**NAD(P)H dehydrogenase (quinone) (LOC100805113), Glycine max**

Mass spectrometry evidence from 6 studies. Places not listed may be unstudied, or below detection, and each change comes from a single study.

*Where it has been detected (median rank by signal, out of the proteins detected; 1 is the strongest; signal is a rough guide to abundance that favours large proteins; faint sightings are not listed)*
- leaf: rank 770 of 4500 (2 studies, 550 to 1000)
- root: rank 890 of 5500 (1 study)
- alternative protein food: rank 1100 of 4300 (1 study)
- seed: rank 1300 of 3500 (1 study)
- radicle: rank 1700 of 3100 (1 study)